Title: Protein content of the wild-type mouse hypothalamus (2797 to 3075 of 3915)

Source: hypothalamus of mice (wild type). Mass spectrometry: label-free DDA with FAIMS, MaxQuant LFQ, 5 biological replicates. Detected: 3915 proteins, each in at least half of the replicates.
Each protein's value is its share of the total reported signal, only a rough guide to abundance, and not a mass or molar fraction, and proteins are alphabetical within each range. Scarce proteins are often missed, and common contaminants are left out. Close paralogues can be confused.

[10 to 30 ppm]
2410002F23Rik (RIKEN cDNA 2410002F23 gene) [Q3TE80]; Abhd6 (Monoacylglycerol lipase ABHD6) [Q8R2Y0]; Acad10 (Acyl-CoA dehydrogenase family member 10) [Q8K370]; Aimp2 (Aminoacyl tRNA synthase complex-interacting multifunctional protein 2) [Q8R010]; Akap5 (A-kinase anchor protein 5) [D3YVF0]; Ankrd13d (Ankyrin repeat domain-containing protein 13D) [Q6PD24]; Apbb1 (Amyloid beta precursor protein binding family B member 1) [Q9QXJ1]; Appl2 (DCC-interacting protein 13-beta) [Q8K3G9]; Arglu1 (Arginine and glutamate-rich protein 1) [Q3UL36]; Arhgef17 (Rho guanine nucleotide exchange factor 17) [Q80U35]; Atg16l1 (Autophagy-related protein 16-1) [Q8C0J2]; Atg7 (Ubiquitin-like modifier-activating enzyme ATG7) [Q9D906]; Babam2 (BRISC and BRCA1-A complex member 2) [Q8K3W0]; Birc6 (Dual E2 ubiquitin-conjugating enzyme/E3 ubiquitin-protein ligase BIRC6) [O88738]; Bpnt2 (Golgi-resident adenosine 3',5'-bisphosphate 3'-phosphatase) [Q80V26]; Cacna1e (Voltage-dependent R-type calcium channel subunit alpha-1E) [Q61290]; Camkk2 (Calcium/calmodulin-dependent protein kinase kinase 2) [Q8C078]; Cast (Calpastatin) [P51125]; Cdc42ep4 (Cdc42 effector protein 4) [Q9JM96]; Chid1 (Chitinase domain-containing protein 1) [Q922Q9]; Cisd3 (CDGSH iron-sulfur domain-containing protein 3, mitochondrial) [B1AR13]; Commd2 (COMM domain-containing protein 2) [Q8BXC6]; Cpne2 (Copine-2) [P59108]; Cpne5/Cpne8 (Copine-5) [Q8JZW4]; Cracd (Capping protein-inhibiting regulator of actin dynamics) [Q5PR69]; Ctps1 (CTP synthase 1) [P70698]; Dcun1d1 (DCN1-like protein 1) [Q9QZ73]; Dek (Protein DEK) [Q7TNV0].
Dhodh (Dihydroorotate dehydrogenase (quinone), mitochondrial) [O35435]; Diaph2 (Protein diaphanous homolog 2) [O70566]; Dmac2l (ATP synthase subunit s, mitochondrial) [Q9CRA7]; Dnajb11 (DnaJ homolog subfamily B member 11) [Q99KV1]; Dpy30 (Protein dpy-30 homolog) [Q99LT0]; Dtd2 (D-aminoacyl-tRNA deacylase 2) [Q8BHA3]; Egfr (Epidermal growth factor receptor) [Q01279]; Esyt2 (Extended synaptotagmin-2) [Q3TZZ7]; Faf1 (FAS-associated factor 1) [P54731]; Fam114a2 (Protein FAM114A2) [Q8VE88]; Fam210a (Protein FAM210A) [Q8BGY7]; Frrs1l (DOMON domain-containing protein FRRS1L) [B1AXV0]; Fsd1l (FSD1-like protein) [Q8BYN5]; Galnt16 (Polypeptide N-acetylgalactosaminyltransferase 16) [Q9JJ61]; Gga1 (ADP-ribosylation factor-binding protein GGA1) [Q8R0H9]; Gmppb (Mannose-1-phosphate guanylyltransferase catalytic subunit beta) [Q8BTZ7]; Gnpda2 (Glucosamine-6-phosphate deaminase 2) [Q9CRC9]; Golga2 (Golgin subfamily A member 2) [Q921M4]; Gpr37 (Prosaposin receptor GPR37) [Q9QY42]; Gtf2i (General transcription factor II-I) [Q9ESZ8]; Hikeshi (Protein Hikeshi) [Q9DD02]; Hm13 (Signal peptide peptidase) [Q9D8V0]; Hnmt (Histamine N-methyltransferase) [Q91VF2]; Hnrnpf (Heterogeneous nuclear ribonucleoprotein F) [Q9Z2X1]; Hscb (Iron-sulfur cluster co-chaperone protein HscB) [Q8K3A0]; Hspb1 (Heat shock protein beta-1) [P14602]; Htra1 (Serine protease HTRA1) [Q9R118]; Inf2 (Inverted formin-2) [Q0GNC1].
Itih2 (Inter-alpha-trypsin inhibitor heavy chain H2) [Q61703]; Itpr1 (Inositol 1,4,5-trisphosphate-gated calcium channel ITPR1) [P11881]; Jpt1 (Jupiter microtubule associated homolog 1) [P97825]; Kcnd2 (A-type voltage-gated potassium channel KCND2) [Q9Z0V2]; Kcnq2 (Potassium voltage-gated channel subfamily KQT member 2) [Q9Z351]; Lamtor3 (Ragulator complex protein LAMTOR3) [O88653]; Lmtk3 (Serine/threonine-protein kinase LMTK3) [Q5XJV6]; Luzp1 (Leucine zipper protein 1) [Q8R4U7]; Lyrm7 (Complex III assembly factor LYRM7) [Q9DA03]; Mlf2 (Myeloid leukemia factor 2) [Q99KX1]; Mon2 (Protein MON2 homolog) [Q80TL7]; Mtap (S-methyl-5'-thioadenosine phosphorylase) [Q9CQ65]; Mtmr7 (Phosphatidylinositol-3-phosphate phosphatase MTMR7) [Q9Z2C9]; Mup11/Mup6/Mup18/… (Major urinary protein 11) [P04938]; Nudt16 (U8 snoRNA-decapping enzyme) [Q6P3D0]; Nudt5 (ADP-sugar pyrophosphatase) [Q9JKX6]; Nup98 (Nuclear pore complex protein Nup98-Nup96) [Q6PFD9]; Oxsm (3-oxoacyl-[acyl-carrier-protein] synthase, mitochondrial) [Q9D404]; Pals1 (Protein PALS1) [Q9JLB2]; Pam16 (Mitochondrial import inner membrane translocase subunit TIM16) [Q9CQV1]; Pcp4l1 (Purkinje cell protein 4-like protein 1) [Q6W8Q3]; Pdk1 ([Pyruvate dehydrogenase (acetyl-transferring)] kinase isozyme 1, mitochondrial) [Q8BFP9]; Phyhd1 (Phytanoyl-CoA dioxygenase domain-containing protein 1) [Q9DB26]; Pitpnc1 (Cytoplasmic phosphatidylinositol transfer protein 1) [Q8K4R4]; Plaat3 (Phospholipase A and acyltransferase 3) [Q8R3U1]; Plg (Plasminogen) [P20918]; Plpp1 (Phospholipid phosphatase 1) [Q61469]; Plppr4 (Phospholipid phosphatase-related protein type 4) [Q7TME0].
Ppp1r12b (Protein phosphatase 1 regulatory subunit 12B) [Q8BG95]; Ptpdc1 (Protein tyrosine phosphatase domain-containing protein 1) [Q6NZK8]; Ptprf (Receptor-type tyrosine-protein phosphatase F) [A2A8L5]; Ptrhd1 (Putative peptidyl-tRNA hydrolase PTRHD1) [D3Z4S3]; Rab2b (Ras-related protein Rab-2B) [P59279]; Ranbp2 (E3 SUMO-protein ligase RanBP2) [Q9ERU9]; Rcc1 (Regulator of chromosome condensation) [Q8VE37]; Rcc2 (Protein RCC2) [Q8BK67]; Rdh14 (Retinol dehydrogenase 14) [Q9ERI6]; Rnf114 (E3 ubiquitin-protein ligase RNF114) [Q9ET26]; Sco2 (Protein SCO2 homolog, mitochondrial) [Q8VCL2]; Sec11c (Signal peptidase complex catalytic subunit SEC11C) [Q9D8V7]; Sf3a2 (Splicing factor 3A subunit 2) [Q62203]; Shank3 (SH3 and multiple ankyrin repeat domains protein 3) [Q4ACU6]; Shfl (Shiftless antiviral inhibitor of ribosomal frameshifting protein homolog) [Q8CAK3]; Slc12a6 (Solute carrier family 12 member 6) [Q924N4]; Stt3a (Dolichyl-diphosphooligosaccharide--protein glycosyltransferase subunit STT3A) [P46978]; Stx17 (Syntaxin-17) [Q9D0I4]; Sugp2 (SURP and G-patch domain-containing protein 2) [Q8CH09]; Synpo (Synaptopodin) [Q8CC35]; Sytl4 (Synaptotagmin-like protein 4) [Q9R0Q1]; Taok2 (Serine/threonine-protein kinase TAO2) [Q6ZQ29]; Tax1bp1 (Tax1-binding protein 1 homolog) [Q3UKC1]; Tcerg1 (Transcription elongation regulator 1) [Q8CGF7]; Thtpa (Thiamine-triphosphatase) [Q8JZL3]; Tm9sf2 (Transmembrane 9 superfamily member 2) [P58021]; Tmcc3 (Transmembrane and coiled-coil domain protein 3) [Q8R310]; Tmem33 (Transmembrane protein 33) [Q9CR67].
Tsc2 (Tuberin) [Q61037]; Ttc9c (Tetratricopeptide repeat protein 9C) [Q810A3]; Ttyh3 (Protein tweety homolog 3) [Q6P5F7]; Ube3c (Ubiquitin-protein ligase E3C) [Q80U95]; Usp19 (Ubiquitin carboxyl-terminal hydrolase 19) [Q3UJD6]; Vipas39 (Spermatogenesis-defective protein 39 homolog) [Q8BGQ1]; Vwa1 (von Willebrand factor A domain-containing protein 1) [Q8R2Z5]; Wdr77 (Methylosome protein WDR77) [Q99J09]; Wnk1 (Serine/threonine-protein kinase WNK1) [P83741]; Znf326 (DBIRD complex subunit ZNF326) [O88291]; Zyg11b (Protein zyg-11 homolog B) [Q3UFS0].

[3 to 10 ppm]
Ace (Angiotensin-converting enzyme) [P09470]; Adgrb1 (Adhesion G protein-coupled receptor B1) [Q3UHD1]; Agpat1 (1-acyl-sn-glycerol-3-phosphate acyltransferase alpha) [O35083]; Aida (Axin interactor, dorsalization-associated protein) [Q8C4Q6]; Ankrd34b (Ankyrin repeat domain-containing protein 34B) [Q3UUF8]; Apoh (Beta-2-glycoprotein 1) [Q01339]; Arhgap24 (Rho GTPase-activating protein 24) [Q8C4V1]; Arhgef10 (Rho guanine nucleotide exchange factor 10) [Q8C033]; Arl6 (ADP-ribosylation factor-like protein 6) [O88848]; Armc8 (Armadillo repeat-containing protein 8) [Q9DBR3]; Aspscr1 (Tether containing UBX domain for GLUT4) [Q8VBT9]; Ate1 (Arginyl-tRNA--protein transferase 1) [Q9Z2A5]; Atp6ap1 (V-type proton ATPase subunit S1) [Q9R1Q9]; Bnip1 (Vesicle transport protein SEC20) [Q6QD59]; Borcs5 (BLOC-1-related complex subunit 5) [Q9D920]; Bzw1 (eIF5-mimic protein 2) [Q9CQC6]; Cacna1a (Voltage-dependent P/Q-type calcium channel subunit alpha-1A) [P97445]; Carm1 (Histone-arginine methyltransferase CARM1) [Q9WVG6]; Cbs (Cystathionine beta-synthase) [Q91WT9]; Ccdc124 (Coiled-coil domain-containing protein 124) [Q9D8X2]; Cdc42ep1 (Cdc42 effector protein 1) [Q91W92]; Cdk14 (Cyclin-dependent kinase 14) [O35495]; Cfh (Complement factor H) [P06909]; Chkb (Choline/ethanolamine kinase) [O55229]; Commd3 (COMM domain-containing protein 3) [Q63829]; Comt (Catechol O-methyltransferase) [O88587]; Cpd (Carboxypeptidase D) [O89001]; Cpt1a (Carnitine O-palmitoyltransferase 1, liver isoform) [P97742]; Cracdl (Capping protein inhibiting regulator of actin like) [E9Q3M9].
Crtac1 (Cartilage acidic protein 1) [Q8R555]; Dars2 (Aspartate--tRNA ligase, mitochondrial) [Q8BIP0]; Dgke (Diacylglycerol kinase epsilon) [Q9R1C6]; Dkc1 (H/ACA ribonucleoprotein complex subunit DKC1) [Q9ESX5]; Dnajc3 (DnaJ homolog subfamily C member 3) [Q91YW3]; Dtnb (Dystrobrevin beta) [O70585]; Dus3l (tRNA-dihydrouridine(47) synthase [NAD(P)(+)]-like) [Q91XI1]; Edc3 (Enhancer of mRNA-decapping protein 3) [Q8K2D3]; Eif2b2 (Translation initiation factor eIF2B subunit beta) [Q99LD9]; Eif4a3 (Eukaryotic initiation factor 4A-III) [Q91VC3]; Eif6 (Eukaryotic translation initiation factor 6) [O55135]; Ephx2 (Bifunctional epoxide hydrolase 2) [P34914]; F8a1 (40-kDa huntingtin-associated protein) [Q00558]; Faf2 (FAS-associated factor 2) [Q3TDN2]; Fbll1 (RNA 2'-O-methyltransferase FBLL1) [Q80WS3]; Fbxo22 (F-box only protein 22) [Q78JE5]; Fibp (Acidic fibroblast growth factor intracellular-binding protein) [Q9JI19]; Fkbp15 (FK506-binding protein 15) [Q6P9Q6]; Fkbp5 (Peptidyl-prolyl cis-trans isomerase FKBP5) [Q64378]; Fkbp8 (Peptidyl-prolyl cis-trans isomerase FKBP8) [O35465]; Fnbp1l (Formin-binding protein 1-like) [Q8K012]; Fxn (Frataxin, mitochondrial) [O35943]; Gfm1 (Elongation factor G, mitochondrial) [Q8K0D5]; Gmpr2 (GMP reductase 2) [Q99L27]; Golga5 (Golgin subfamily A member 5) [Q9QYE6]; Gstk1 (Glutathione S-transferase kappa 1) [Q9DCM2]; Gucy1a1 (Guanylate cyclase soluble subunit alpha-1) [Q9ERL9]; Hax1 (HCLS1-associated protein X-1) [O35387]; Hectd3 (E3 ubiquitin-protein ligase HECTD3) [Q3U487].
Herc4 (Probable E3 ubiquitin-protein ligase HERC4) [Q6PAV2]; Irgm1 (Immunity-related GTPase family M protein 1) [Q60766]; Itgb8 (Integrin beta-8) [Q0VBD0]; Jakmip1 (Janus kinase and microtubule-interacting protein 1) [Q8BVL9]; Kazn (Kazrin) [Q69ZS8]; Kcnma1 (Calcium-activated potassium channel subunit alpha-1) [Q08460]; Khdrbs2 (KH domain-containing, RNA-binding, signal transduction-associated protein 2) [Q9WU01]; Lin7b (Protein lin-7 homolog B) [O88951]; Lrrc7 (Leucine-rich repeat-containing protein 7) [Q80TE7]; Lsm12 (Protein LSM12) [Q9D0R8]; Lsm6 (U6 snRNA-associated Sm-like protein LSm6) [P62313]; Map2k6 (Dual specificity mitogen-activated protein kinase kinase 6) [P70236]; Marcksl1 (MARCKS-related protein) [P28667]; Mcat (Malonyl-CoA-acyl carrier protein transacylase, mitochondrial) [Q8R3F5]; Mdga1 (MAM domain-containing glycosylphosphatidylinositol anchor protein 1) [Q0PMG2]; Mgrn1 (E3 ubiquitin-protein ligase MGRN1) [Q9D074]; Mia3 (Transport and Golgi organization protein 1 homolog) [Q8BI84]; Mocs3 (Adenylyltransferase and sulfurtransferase MOCS3) [A2BDX3]; Mrps16 (Small ribosomal subunit protein bS16m) [Q9CPX7]; Mrtfb (Myocardin-related transcription factor B) [P59759]; Msto1 (Protein misato homolog 1) [Q2YDW2]; Mtmr1 (Phosphatidylinositol-3-phosphate phosphatase MTMR1) [Q9Z2C4]; Mvk (Mevalonate kinase) [Q9R008]; Nrp2 (Neuropilin-2) [O35375]; Nudcd1 (NudC domain-containing protein 1) [Q6PIP5]; Paox (Peroxisomal N(1)-acetyl-spermine/spermidine oxidase) [Q8C0L6]; Pdpr (Pyruvate dehydrogenase phosphatase regulatory subunit, mitochondrial) [Q7TSQ8]; Pitpnm2 (Membrane-associated phosphatidylinositol transfer protein 2) [Q6ZPQ6]; Plcl2 (Inactive phospholipase C-like protein 2) [Q8K394].
Plekhb1 (Pleckstrin homology domain-containing family B member 1) [Q9QYE9]; Pnma8b (PNMA family member 8B) [G3X9N3]; Podxl2 (Podocalyxin-like protein 2) [Q8CAE9]; Poldip2 (Polymerase delta-interacting protein 2) [Q91VA6]; Ppm1b (Protein phosphatase 1B) [P36993]; Ppox (Protoporphyrinogen oxidase) [P51175]; Ppp1r1a (Protein phosphatase 1 regulatory subunit 1A) [Q9ERT9]; Prex1 (Phosphatidylinositol 3,4,5-trisphosphate-dependent Rac exchanger 1 protein) [Q69ZK0]; Prkcd (Protein kinase C delta type) [P28867]; Psd2 (PH and SEC7 domain-containing protein 2) [Q6P1I6]; Rabgef1 (Rab5 GDP/GTP exchange factor) [Q9JM13]; Rabif (Guanine nucleotide exchange factor MSS4) [Q91X96]; Ralyl (RNA-binding Raly-like protein) [Q8BTF8]; Ranbp9 (Ran-binding protein 9) [P69566]; Rasgrp2 (RAS guanyl-releasing protein 2) [Q9QUG9]; Rbm4b/Rbm4 (RNA-binding protein 4B) [Q8VE92]; Rdh11 (Retinol dehydrogenase 11) [Q9QYF1]; Rims2 (Regulating synaptic membrane exocytosis protein 2) [Q9EQZ7]; Rtn4ip1 (NAD(P)H oxidoreductase RTN4IP1, mitochondrial) [Q924D0]; S1pr1 (Sphingosine 1-phosphate receptor 1) [O08530]; Sash1 (SAM and SH3 domain-containing protein 1) [P59808]; Scaper (S phase cyclin A-associated protein in the ER) [F8VQ70]; Sec13 (Protein SEC13 homolog) [Q9D1M0]; Seh1l (Nucleoporin SEH1) [Q8R2U0]; Sema4b (Semaphorin-4B) [Q62179]; Serpinc1 (Antithrombin-III) [P32261]; Shank2 (SH3 and multiple ankyrin repeat domains protein 2) [Q80Z38]; Shisa9 (Protein shisa-9) [Q9CZN4]; Shmt2 (Serine hydroxymethyltransferase, mitochondrial) [Q9CZN7].
Shoc2 (Leucine-rich repeat protein SHOC-2) [O88520]; Slc13a5 (Na(+)/citrate cotransporter) [Q67BT3]; Slc25a23 (Mitochondrial adenyl nucleotide antiporter SLC25A23) [Q6GQS1]; Slc2a13 (Proton myo-inositol cotransporter) [Q3UHK1]; Sltm (SAFB-like transcription modulator) [Q8CH25]; Smpd1 (Sphingomyelin phosphodiesterase) [Q04519]; Snap23 (Synaptosomal-associated protein 23) [O09044]; Snrpb/Snrpn (Small nuclear ribonucleoprotein-associated protein B) [P27048]; Sqstm1 (Sequestosome-1) [Q64337]; Ssrp1 (FACT complex subunit SSRP1) [Q08943]; Ston2 (Stonin-2) [Q8BZ60]; Syap1 (Synapse-associated protein 1) [Q9D5V6]; Tars2 (Threonine--tRNA ligase, mitochondrial) [Q3UQ84]; Tars3 (Threonine--tRNA ligase 2, cytoplasmic) [Q8BLY2]; Them4 (Acyl-coenzyme A thioesterase THEM4) [Q3UUI3]; Tigar (Fructose-2,6-bisphosphatase TIGAR) [Q8BZA9]; Tmcc2 (Transmembrane and coiled-coil domains protein 2) [Q80W04]; Tmem109 (Voltage-gated monoatomic cation channel TMEM109) [Q3UBX0]; Tmem132e (Transmembrane protein 132E) [Q6IEE6]; Tmem30a (Cell cycle control protein 50A) [Q8VEK0]; Tmub1 (Transmembrane and ubiquitin-like domain-containing protein 1) [Q9JMG3]; Tnks1bp1 (182 kDa tankyrase-1-binding protein) [P58871]; Tpd52l1 (Tumor protein D53) [O54818]; Tpmt (Thiopurine S-methyltransferase) [O55060]; Trim9 (E3 ubiquitin-protein ligase TRIM9) [Q8C7M3]; Trp53i11 (Tumor protein p53-inducible protein 11) [Q4QQM4]; Trpm3 (Transient receptor potential cation channel subfamily M member 3) [J9SQF3]; Ttbk1 (Tau-tubulin kinase 1) [Q6PCN3]; Ttyh2 (Protein tweety homolog 2) [Q3TH73].
Txnrd2 (Thioredoxin reductase 2, mitochondrial) [Q9JLT4]; Ubxn7 (UBX domain-containing protein 7) [Q6P5G6]; Unc13a (Protein unc-13 homolog A) [Q4KUS2]; Uros (Uroporphyrinogen-III synthase) [P51163]; Usp32 (Ubiquitin carboxyl-terminal hydrolase 32) [F8VPZ3]; Usp47 (Ubiquitin carboxyl-terminal hydrolase 47) [Q8BY87]; Utrn (Utrophin) [E9Q6R7]; Vps4b (Vacuolar protein sorting-associated protein 4B) [P46467]; Wdr26 (WD repeat-containing protein 26) [Q8C6G8]; Wdr45 (WD repeat domain phosphoinositide-interacting protein 4) [Q91VM3]; Wdr82 (WD repeat-containing protein 82) [Q8BFQ4].